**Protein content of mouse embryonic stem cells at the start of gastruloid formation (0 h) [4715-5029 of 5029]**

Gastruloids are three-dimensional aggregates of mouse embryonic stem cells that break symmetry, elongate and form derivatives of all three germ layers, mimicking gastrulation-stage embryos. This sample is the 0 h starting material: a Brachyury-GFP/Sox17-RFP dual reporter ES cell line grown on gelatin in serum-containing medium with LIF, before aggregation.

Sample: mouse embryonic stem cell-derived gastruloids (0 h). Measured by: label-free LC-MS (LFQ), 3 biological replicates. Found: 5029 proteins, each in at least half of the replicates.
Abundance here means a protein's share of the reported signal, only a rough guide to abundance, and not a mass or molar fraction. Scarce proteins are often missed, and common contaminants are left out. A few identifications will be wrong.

| rank | gene | protein name | amount (ppm) |
| --- | --- | --- | --- |
| 4715 | Svil | Supervillin | 3.7 |
| 4716 | Usp37 | Ubiquitin carboxyl-terminal hydrolase 37 | 3.7 |
| 4717 | M1ap | Meiosis 1 arrest protein | 3.7 |
| 4718 | Zfp640 |  | 3.7 |
| 4719 | Q9D7E4 | UPF0449 protein C19orf25 homolog | 3.7 |
| 4720 | Eef1akmt4-Ece2 | EEF1AKMT4-ECE2 readthrough transcript protein | 3.7 |
| 4721 | Thap11 | THAP domain-containing protein 11 | 3.7 |
| 4722 | Herc1 | HECT-type E3 ubiquitin transferase | 3.7 |
| 4723 | Gdpgp1 | GDP-D-glucose phosphorylase 1 | 3.7 |
| 4724 | Zmym3 | Zinc finger MYM-type protein 3 | 3.7 |
| 4725 | Adat3 | Probable inactive tRNA-specific adenosine deaminase-like protein 3 | 3.7 |
| 4726 | Cd151 | CD151 antigen | 3.7 |
| 4727 | Dcxr | L-xylulose reductase | 3.7 |
| 4728 | Abraxas1 | BRCA1-A complex subunit Abraxas 1 | 3.7 |
| 4729 | Fam234a | Protein FAM234A | 3.7 |
| 4730 | Phrf1 | PHD and RING finger domain-containing protein 1 | 3.7 |
| 4731 | Nenf | Neudesin | 3.6 |
| 4732 | Ctnnal1 | Alpha-catulin | 3.6 |
| 4733 | Tatdn3 | Putative deoxyribonuclease TATDN3 | 3.6 |
| 4734 | Tbrg1 | Transforming growth factor beta regulator 1 | 3.6 |
| 4735 | Cdk6 | Cyclin-dependent kinase 6 | 3.6 |
| 4736 | Steep1 | STING ER exit protein | 3.6 |
| 4737 | Spry4 | Protein sprouty homolog 4 | 3.6 |
| 4738 | Recql | ATP-dependent DNA helicase Q1 | 3.6 |
| 4739 | Depdc7 | DEP domain-containing protein 7 | 3.6 |
| 4740 | Dcun1d4 | DCN1-like protein 4 | 3.6 |
| 4741 | Pstk | L-seryl-tRNA(Sec) kinase | 3.6 |
| 4742 | Oxr1 | Oxidation resistance protein 1 | 3.6 |
| 4743 | Smc1b | Structural maintenance of chromosomes protein 1B | 3.6 |
| 4744 | Plin2 | Perilipin-2 | 3.6 |
| 4745 | Kif1c | Kinesin-like protein KIF1C | 3.6 |
| 4746 | Haus2 | HAUS augmin-like complex subunit 2 | 3.6 |
| 4747 | Elf2 | ETS-related transcription factor Elf-2 | 3.6 |
| 4748 | Skp2 | S-phase kinase-associated protein 2 | 3.6 |
| 4749 | Aup1 | Lipid droplet-regulating VLDL assembly factor AUP1 | 3.6 |
| 4750 | Zfc3h1 | Zinc finger, C3H1-type containing | 3.5 |
| 4751 | Gpr107 | Protein GPR107 | 3.5 |
| 4752 | Sap30l | Histone deacetylase complex subunit SAP30L | 3.5 |
| 4753 | Shfl | Shiftless antiviral inhibitor of ribosomal frameshifting protein homolog | 3.5 |
| 4754 | Tinf2 | TERF1-interacting nuclear factor 2 | 3.5 |
| 4755 | Ndufaf4 | NADH dehydrogenase [ubiquinone] 1 alpha subcomplex assembly factor 4 | 3.5 |
| 4756 | Tor3a | Torsin-3A | 3.5 |
| 4757 | Rlim | E3 ubiquitin-protein ligase RLIM | 3.5 |
| 4758 | Commd1 | COMM domain-containing protein 1 | 3.5 |
| 4759 | Alas1 | 5-aminolevulinate synthase, non-specific, mitochondrial | 3.5 |
| 4760 | Slc30a7 | Zinc transporter 7 | 3.5 |
| 4761 | Zgpat | Zinc finger CCCH-type with G patch domain-containing protein | 3.5 |
| 4762 | Lrch1 | Leucine-rich repeat and calponin homology domain-containing protein 1 | 3.5 |
| 4763 | Hm13 | Signal peptide peptidase | 3.5 |
| 4764 | Otud6a | OTU domain-containing protein 6A | 3.5 |
| 4765 | Ypel5 | Protein yippee-like 5 | 3.5 |
| 4766 | Trmt11 | tRNA (guanine(10)-N(2))-methyltransferase TRMT11 | 3.4 |
| 4767 | Tmppe | Transmembrane protein with metallophosphoesterase domain | 3.4 |
| 4768 | Banp | Protein BANP | 3.4 |
| 4769 | Rab11fip1 | Rab11 family-interacting protein 1 | 3.4 |
| 4770 | Clasrp | CLK4-associating serine/arginine rich protein | 3.4 |
| 4771 | Tmx4 | Thioredoxin-related transmembrane protein 4 | 3.4 |
| 4772 | Zc3h10 | Zinc finger CCCH domain-containing protein 10 | 3.4 |
| 4773 | Vps37b | Vacuolar protein sorting-associated protein 37B | 3.4 |
| 4774 | Stk10 | Serine/threonine-protein kinase 10 | 3.4 |
| 4775 | Ccdc91 | Coiled-coil domain-containing protein 91 | 3.4 |
| 4776 | Rnaset2b/Rnaset2a | Ribonuclease T2-B | 3.4 |
| 4777 | Npc1 | NPC intracellular cholesterol transporter 1 | 3.4 |
| 4778 | Efr3a | Protein EFR3 homolog A | 3.4 |
| 4779 | Ripk3 | Receptor-interacting serine/threonine-protein kinase 3 | 3.4 |
| 4780 | Khdc4 | KH homology domain-containing protein 4 | 3.4 |
| 4781 | Kptn | KICSTOR complex protein kaptin | 3.3 |
| 4782 | Erlin1 | Erlin-1 | 3.3 |
| 4783 | Rpusd4 | Pseudouridylate synthase RPUSD4, mitochondrial | 3.3 |
| 4784 | Selenof | Selenoprotein F | 3.3 |
| 4785 | Snta1 | Alpha-1-syntrophin | 3.3 |
| 4786 | Susd2 | Sushi domain-containing protein 2 | 3.3 |
| 4787 | Otulin | Ubiquitin thioesterase otulin | 3.3 |
| 4788 | Mea1 | Male-enhanced antigen 1 | 3.3 |
| 4789 | Gpam | Glycerol-3-phosphate acyltransferase 1, mitochondrial | 3.3 |
| 4790 | Tor1a | Torsin-1A | 3.3 |
| 4791 | Zfp989 | Zinc finger protein 989 | 3.3 |
| 4792 | Mideas | Mitotic deacetylase associated SANT domain protein | 3.3 |
| 4793 | Haus8 | HAUS augmin-like complex subunit 8 | 3.3 |
| 4794 | Atp6v0a2 | V-type proton ATPase 116 kDa subunit a 2 | 3.3 |
| 4795 | Ino80c | INO80 complex subunit C | 3.3 |
| 4796 | Tnrc6b | Trinucleotide repeat-containing gene 6B protein | 3.2 |
| 4797 | Dapk3 | Death-associated protein kinase 3 | 3.2 |
| 4798 | Vps37c | Vacuolar protein sorting-associated protein 37C | 3.2 |
| 4799 | Zfp36l2 | mRNA decay activator protein ZFP36L2 | 3.2 |
| 4800 | Sap25 | Histone deacetylase complex subunit SAP25 | 3.2 |
| 4801 | Bcar1 | Breast cancer anti-estrogen resistance protein 1 | 3.2 |
| 4802 | Fahd2a | Oxaloacetate tautomerase Fahd2a, mitochondrial | 3.2 |
| 4803 | Elmo2 | Engulfment and cell motility protein 2 | 3.2 |
| 4804 | Nup62cl | Nucleoporin 62 C-terminal like | 3.2 |
| 4805 | Cactin | Splicing factor Cactin | 3.2 |
| 4806 | Tspan13 | Tetraspanin-13 | 3.2 |
| 4807 | Pals1 | Protein PALS1 | 3.1 |
| 4808 | Folr1 | Folate receptor alpha | 3.1 |
| 4809 | Tars3 | Threonine--tRNA ligase 2, cytoplasmic | 3.1 |
| 4810 | Pus7l | Pseudouridylate synthase PUS7L | 3.1 |
| 4811 | Camk2g | Calcium/calmodulin-dependent protein kinase type II subunit gamma | 3.1 |
| 4812 | Zfyve1 | Zinc finger FYVE domain-containing protein 1 | 3.1 |
| 4813 | 2410002F23Rik | RIKEN cDNA 2410002F23 gene | 3.1 |
| 4814 | Opa3 | Optic atrophy 3 protein homolog | 3.1 |
| 4815 | Gm9 | Predicted gene 9 | 3.1 |
| 4816 | Txnrd3 | Thioredoxin reductase 3 | 3.1 |
| 4817 | Hira | Protein HIRA | 3.1 |
| 4818 | Trim6 | Tripartite motif-containing protein 6 | 3.1 |
| 4819 | Telo2 | Telomere length regulation protein TEL2 homolog | 3 |
| 4820 | Gpat4 | Glycerol-3-phosphate acyltransferase 4 | 3 |
| 4821 | Fnbp1 | Formin-binding protein 1 | 3 |
| 4822 | Paat | ATPase PAAT | 3 |
| 4823 | Znf740 | Zinc finger protein 740 | 3 |
| 4824 | Hsd17b7 | 3-keto-steroid reductase/17-beta-hydroxysteroid dehydrogenase 7 | 3 |
| 4825 | Tbc1d9b | TBC1 domain family member 9B | 3 |
| 4826 | Slc35a1 | CMP-sialic acid transporter | 3 |
| 4827 | Foxp1 | Forkhead box protein P1 | 3 |
| 4828 | Nlrp4f | NACHT, LRR and PYD domains-containing protein 4F | 3 |
| 4829 | Mmgt1 | ER membrane protein complex subunit 5 | 3 |
| 4830 | Mef2d | Myocyte-specific enhancer factor 2D | 3 |
| 4831 | Eea1 | Early endosome antigen 1 | 3 |
| 4832 | Bcap29 | B-cell receptor-associated protein 29 | 3 |
| 4833 | Col4a2 | Collagen alpha-2(IV) chain | 2.9 |
| 4834 | Rlf | Rearranged L-myc fusion sequence | 2.9 |
| 4835 | Inf2 | Inverted formin-2 | 2.9 |
| 4836 | Prdm10 | PR domain zinc finger protein 10 | 2.9 |
| 4837 | Klc3 | Kinesin light chain 3 | 2.9 |
| 4838 | Mtm1 | Myotubularin | 2.9 |
| 4839 | Fbxo28 | F-box only protein 28 | 2.9 |
| 4840 | Gspt2 | Eukaryotic peptide chain release factor GTP-binding subunit ERF3B | 2.9 |
| 4841 | Pithd1 | PITH domain-containing protein 1 | 2.9 |
| 4842 | Homer3 | Homer protein homolog 3 | 2.9 |
| 4843 | Slc25a33 | Solute carrier family 25 member 33 | 2.9 |
| 4844 | Cubn | Cubilin | 2.9 |
| 4845 | Commd7 | COMM domain-containing protein 7 | 2.8 |
| 4846 | Them6 | Protein THEM6 | 2.8 |
| 4847 | Ptcd1 | Pentatricopeptide repeat-containing protein 1, mitochondrial | 2.8 |
| 4848 | Avl9 | Late secretory pathway protein AVL9 homolog | 2.8 |
| 4849 | Slmap | Sarcolemmal membrane-associated protein | 2.8 |
| 4850 | Tet2 | Methylcytosine dioxygenase TET2 | 2.8 |
| 4851 | Arhgap19 | Rho GTPase-activating protein 19 | 2.8 |
| 4852 | Ybx2 | Y-box-binding protein 2 | 2.8 |
| 4853 | Rmdn1 | Regulator of microtubule dynamics protein 1 | 2.8 |
| 4854 | Dab2 | Disabled homolog 2 | 2.8 |
| 4855 | Ctsc | Dipeptidyl peptidase 1 | 2.8 |
| 4856 | Phkb | Phosphorylase b kinase regulatory subunit beta | 2.8 |
| 4857 | Peg3 | Paternally-expressed gene 3 protein | 2.8 |
| 4858 | Abhd16a | Phosphatidylserine lipase ABHD16A | 2.8 |
| 4859 | Wdr81 | WD repeat-containing protein 81 | 2.8 |
| 4860 | Zc3h8 | Zinc finger CCCH domain-containing protein 8 | 2.8 |
| 4861 | G2e3 | G2/M phase-specific E3 ubiquitin-protein ligase | 2.8 |
| 4862 | Nek7 | Serine/threonine-protein kinase Nek7 | 2.7 |
| 4863 | Tasor2 | Protein TASOR 2 | 2.7 |
| 4864 | Hrob | Homologous recombination OB-fold protein | 2.7 |
| 4865 | Ssna1 | Microtubule nucleation factor SSNA1 | 2.7 |
| 4866 | Mier1 | Mesoderm induction early response protein 1 | 2.7 |
| 4867 | Stard5 | StAR-related lipid transfer protein 5 | 2.7 |
| 4868 | Prr12 | Proline-rich protein 12 | 2.7 |
| 4869 | Maip1 | m-AAA protease-interacting protein 1, mitochondrial | 2.7 |
| 4870 | Cox18 | Cytochrome c oxidase assembly protein COX18, mitochondrial | 2.7 |
| 4871 | Kif21a | Kinesin-like protein KIF21A | 2.7 |
| 4872 | Pnkd | Paroxysmal nonkinesiogenic dyskinesia | 2.6 |
| 4873 | Fam177a1 | Protein FAM177A1 | 2.6 |
| 4874 | Cenpc | Centromere protein C | 2.6 |
| 4875 | Gas2l3 | GAS2-like protein 3 | 2.6 |
| 4876 | Pde2a | cGMP-dependent 3',5'-cyclic phosphodiesterase | 2.6 |
| 4877 | Slc27a3 | Long-chain fatty acid transport protein 3 | 2.6 |
| 4878 | H2rsp | HAI-2 related small peptide | 2.6 |
| 4879 | Arid5b | AT-rich interactive domain-containing protein 5B | 2.6 |
| 4880 | Spindoc | Spindlin interactor and repressor of chromatin-binding protein | 2.6 |
| 4881 | Rictor | Rapamycin-insensitive companion of mTOR | 2.6 |
| 4882 | Znf148 | Zinc finger protein 148 | 2.6 |
| 4883 | Rreb1 | Ras-responsive element-binding protein 1 | 2.6 |
| 4884 | Secisbp2 | Selenocysteine insertion sequence-binding protein 2 | 2.6 |
| 4885 | Slc9a1 | Sodium/hydrogen exchanger 1 | 2.5 |
| 4886 | Ston2 | Stonin-2 | 2.5 |
| 4887 | Xlr5c | X-linked lymphocyte-regulated protein 5C | 2.5 |
| 4888 | Lemd2 | LEM domain-containing protein 2 | 2.5 |
| 4889 | Ppp1r13l | RelA-associated inhibitor | 2.5 |
| 4890 | Tmem147 | BOS complex subunit TMEM147 | 2.5 |
| 4891 | Afap1 | Actin filament-associated protein 1 | 2.5 |
| 4892 | Ctdnep1 | CTD nuclear envelope phosphatase 1 | 2.5 |
| 4893 | Commd4 | COMM domain-containing protein 4 | 2.5 |
| 4894 | Gxylt1 | Glucoside xylosyltransferase 1 | 2.5 |
| 4895 | Surf1 | Surfeit locus protein 1 | 2.5 |
| 4896 | Cast | Calpastatin | 2.5 |
| 4897 | Mxra7 | Matrix-remodeling-associated protein 7 | 2.5 |
| 4898 | Cacul1 | CDK2-associated and cullin domain-containing protein 1 | 2.5 |
| 4899 | Vps11 | Vacuolar protein sorting-associated protein 11 homolog | 2.5 |
| 4900 | Acsf3 | Malonate--CoA ligase ACSF3, mitochondrial | 2.5 |
| 4901 | Mettl14 | N(6)-adenosine-methyltransferase non-catalytic subunit METTL14 | 2.5 |
| 4902 | Mex3a | Mex3 RNA binding family member A | 2.5 |
| 4903 | Vps13a | Intermembrane lipid transfer protein VPS13A | 2.5 |
| 4904 | Rbms1 | RNA-binding motif, single-stranded-interacting protein 1 | 2.5 |
| 4905 | Nudt19 | Acyl-coenzyme A diphosphatase NUDT19 | 2.4 |
| 4906 | Sh3bp5l | SH3 domain-binding protein 5-like | 2.4 |
| 4907 | Zc3hav1l | Zinc finger CCCH-type antiviral protein 1-like | 2.4 |
| 4908 | Ubn2 | Ubinuclein-2 | 2.4 |
| 4909 | Phf20 | PHD finger protein 20 | 2.4 |
| 4910 | Nat9 | Alpha/beta-tubulin-N-acetyltransferase 9 | 2.4 |
| 4911 | Q80X32 | UPF0461 protein C5orf24 homolog | 2.4 |
| 4912 | Slc67a1 | Solute carrier family 22 member 18 | 2.4 |
| 4913 | Amd1/Amd2 | S-adenosylmethionine decarboxylase proenzyme 1 | 2.3 |
| 4914 | Ptpmt1 | Phosphatidylglycerophosphatase and protein-tyrosine phosphatase 1 | 2.3 |
| 4915 | Atp1b2 | Sodium/potassium-transporting ATPase subunit beta-2 | 2.3 |
| 4916 | Oplah | 5-oxoprolinase | 2.3 |
| 4917 | Naga | Alpha-N-acetylgalactosaminidase | 2.3 |
| 4918 | Cryab | Alpha-crystallin B chain | 2.3 |
| 4919 | Sema4b | Semaphorin-4B | 2.3 |
| 4920 | Znf771 | Zinc finger protein 771 | 2.3 |
| 4921 | Hspa2 | Heat shock-related 70 kDa protein 2 | 2.3 |
| 4922 | Ercc1 | DNA excision repair protein ERCC-1 | 2.3 |
| 4923 | Slc7a6 | Y+L amino acid transporter 2 | 2.2 |
| 4924 | Supt7l | STAGA complex 65 subunit gamma | 2.2 |
| 4925 | Lyplal1 | Lysophospholipase-like protein 1 | 2.2 |
| 4926 | Agfg2 | Arf-GAP domain and FG repeat-containing protein 2 | 2.2 |
| 4927 | Zfyve21 | Zinc finger FYVE domain-containing protein 21 | 2.2 |
| 4928 | Cdca7 | Cell division cycle-associated protein 7 | 2.2 |
| 4929 | Znf296 | Zinc finger protein 296 | 2.2 |
| 4930 | Ift74 | Intraflagellar transport protein 74 homolog | 2.2 |
| 4931 | Kansl2 | KAT8 regulatory NSL complex subunit 2 | 2.2 |
| 4932 | Mtnap1 | Mitochondrial nucleoid-associated protein 1 | 2.2 |
| 4933 | Ubtd2 | Ubiquitin domain-containing protein 2 | 2.2 |
| 4934 | Stx3 | Syntaxin-3 | 2.2 |
| 4935 | Zfp36l1 | mRNA decay activator protein ZFP36L1 | 2.2 |
| 4936 | Agpat3 | 1-acyl-sn-glycerol-3-phosphate acyltransferase gamma | 2.2 |
| 4937 | Bbx | HMG box transcription factor BBX | 2.1 |
| 4938 | Rnpc3 | RNA-binding region-containing protein 3 | 2.1 |
| 4939 | Zfp384 | Zinc finger protein 384 | 2.1 |
| 4940 | Armh3 | Armadillo-like helical domain-containing protein 3 | 2.1 |
| 4941 | Cuedc2 | CUE domain-containing protein 2 | 2.1 |
| 4942 | Eef2kmt | Protein-lysine N-methyltransferase EEF2KMT | 2.1 |
| 4943 | Pex7 | Peroxisomal targeting signal 2 receptor | 2.1 |
| 4944 | Nkapd1 | NKAP domain containing 1 | 2.1 |
| 4945 | Ccdc88c | Protein Daple | 2 |
| 4946 | Tacc1 | Transforming acidic coiled-coil-containing protein 1 | 2 |
| 4947 | Ccdc127 | Coiled-coil domain-containing protein 127 | 2 |
| 4948 | Bbc3 | Bcl-2-binding component 3 | 2 |
| 4949 | Baz2b | Bromodomain adjacent to zinc finger domain protein 2B | 2 |
| 4950 | Tbc1d25 | TBC1 domain family member 25 | 2 |
| 4951 | Brpf1 | Peregrin | 2 |
| 4952 | Tspan31 | Tetraspanin-31 | 2 |
| 4953 | Adat1 | tRNA-specific adenosine deaminase 1 | 2 |
| 4954 | Lamb2 | Laminin subunit beta-2 | 2 |
| 4955 | Grn | Granulins | 2 |
| 4956 | Sorbs1 | Sorbin and SH3 domain-containing protein 1 | 2 |
| 4957 | Ckap2l | Cytoskeleton-associated protein 2-like | 2 |
| 4958 | Sirt5 | NAD-dependent protein deacylase sirtuin-5, mitochondrial | 2 |
| 4959 | Slc35f2 | Solute carrier family 35 member F2 | 2 |
| 4960 | Tti1 | TELO2-interacting protein 1 homolog | 1.9 |
| 4961 | Gcfc2 | Intron Large complex component GCFC2 | 1.9 |
| 4962 | Polr1h | DNA-directed RNA polymerase I subunit RPA12 | 1.9 |
| 4963 | Zfyve19 | Abscission/NoCut checkpoint regulator | 1.9 |
| 4964 | Spint2 | Kunitz-type protease inhibitor 2 | 1.9 |
| 4965 | Dcaf17 | DDB1- and CUL4-associated factor 17 | 1.9 |
| 4966 | Wdr62 | WD repeat-containing protein 62 | 1.9 |
| 4967 | Atp13a3 | Polyamine-transporting ATPase 13A3 | 1.8 |
| 4968 | Cript | Cysteine-rich PDZ-binding protein | 1.8 |
| 4969 | Itgb3bp | Centromere protein R | 1.8 |
| 4970 | Fam210a | Protein FAM210A | 1.8 |
| 4971 | Iba57 | Iron-sulfur cluster assembly factor IBA57, mitochondrial | 1.8 |
| 4972 | Ooep | Oocyte-expressed protein homolog | 1.8 |
| 4973 | Cdan1 | Codanin-1 | 1.8 |
| 4974 | Q5XFZ0 | UPF0711 protein C18orf21 homolog | 1.8 |
| 4975 | Rap2b | Ras-related protein Rap-2b | 1.8 |
| 4976 | Marchf6 | E3 ubiquitin-protein ligase MARCHF6 | 1.8 |
| 4977 | Klhl11 | Kelch-like protein 11 | 1.8 |
| 4978 | Pcbd1 | Pterin-4-alpha-carbinolamine dehydratase | 1.8 |
| 4979 | Tmem30a | Cell cycle control protein 50A | 1.7 |
| 4980 | Tmem101 | Transmembrane protein 101 | 1.7 |
| 4981 | Ice1 | Little elongation complex subunit 1 | 1.7 |
| 4982 | Ccdc167 | Coiled-coil domain-containing protein 167 | 1.7 |
| 4983 | Pafah2 | Platelet-activating factor acetylhydrolase 2, cytoplasmic | 1.7 |
| 4984 | Rad9a | Cell cycle checkpoint control protein RAD9A | 1.7 |
| 4985 | Mus81 | Structure-specific endonuclease subunit MUS81 | 1.7 |
| 4986 | Trip6 | Thyroid receptor-interacting protein 6 | 1.7 |
| 4987 | Mplkip | M-phase-specific PLK1-interacting protein | 1.7 |
| 4988 | Pi4kb | Phosphatidylinositol 4-kinase beta | 1.7 |
| 4989 | Caprin2 | Caprin-2 | 1.7 |
| 4990 | Ing3 | Inhibitor of growth protein 3 | 1.7 |
| 4991 | Cfap418 | Cilia- and flagella-associated protein 418 | 1.7 |
| 4992 | Tmem63b | Mechanosensitive cation channel TMEM63B | 1.7 |
| 4993 | Btrc | F-box/WD repeat-containing protein 1A | 1.7 |
| 4994 | Xpc | DNA repair protein complementing XP-C cells homolog | 1.7 |
| 4995 | 5730507C01Rik | RIKEN cDNA 5730507C01 gene | 1.7 |
| 4996 | Miga1 | Mitoguardin 1 | 1.7 |
| 4997 | Tmem160 | Transmembrane protein 160 | 1.6 |
| 4998 | Yipf6 | Protein YIPF6 | 1.6 |
| 4999 | Specc1 | Cytospin-B | 1.6 |
| 5000 | Map2 | Microtubule-associated protein 2 | 1.6 |
| 5001 | Septin8 | Septin-8 | 1.6 |
| 5002 | Hacl1 | 2-hydroxyacyl-CoA lyase 1 | 1.6 |
| 5003 | Ddc | Aromatic-L-amino-acid decarboxylase | 1.6 |
| 5004 | Eapp | E2F-associated phosphoprotein | 1.6 |
| 5005 | Aff4 | AF4/FMR2 family member 4 | 1.6 |
| 5006 | Six4 | Homeobox protein SIX4 | 1.6 |
| 5007 | Dgkh | Diacylglycerol kinase eta | 1.5 |
| 5008 | Pltp | Phospholipid transfer protein | 1.5 |
| 5009 | Tfap4 | BHLH domain-containing protein | 1.5 |
| 5010 | 4930522L14Rik | RIKEN cDNA 4930522L14 gene | 1.5 |
| 5011 | Nhlrc3 | NHL repeat-containing protein 3 | 1.5 |
| 5012 | Casp7 | Caspase-7 | 1.4 |
| 5013 | Naaa | N-acylethanolamine-hydrolyzing acid amidase | 1.4 |
| 5014 | Actn3 | Alpha-actinin-3 | 1.4 |
| 5015 | Sec11c | Signal peptidase complex catalytic subunit SEC11C | 1.4 |
| 5016 | Smarcc2 | SWI/SNF complex subunit SMARCC2 | 1.4 |
| 5017 | Vps37a | Vacuolar protein sorting-associated protein 37A | 1.3 |
| 5018 | Kctd10 | BTB/POZ domain-containing adapter for CUL3-mediated RhoA degradation protein 3 | 1.3 |
| 5019 | Gprasp2 | G-protein coupled receptor-associated sorting protein 2 | 1.3 |
| 5020 | Elovl1 | Very long chain fatty acid elongase 1 | 1.2 |
| 5021 | Zfp975 | Predicted gene, EG434179 | 1.2 |
| 5022 | Clcn6 | H(+)/Cl(-) exchange transporter 6 | 1.2 |
| 5023 | Polr2m | DNA-directed RNA polymerase II subunit GRINL1A | 1.2 |
| 5024 | Senp2 | Sentrin-specific protease 2 | 1.2 |
| 5025 | Gzf1 | GDNF-inducible zinc finger protein 1 | 1.1 |
| 5026 | Ephb4 | Ephrin type-B receptor 4 | 1.1 |
| 5027 | Pde1b | Dual specificity calcium/calmodulin-dependent 3',5'-cyclic nucleotide phosphodiesterase 1B | 1 |
| 5028 | Gnb4 | Guanine nucleotide-binding protein subunit beta-4 | 0.87 |
| 5029 | Sipa1l1 | Signal-induced proliferation-associated 1-like protein 1 | 0.76 |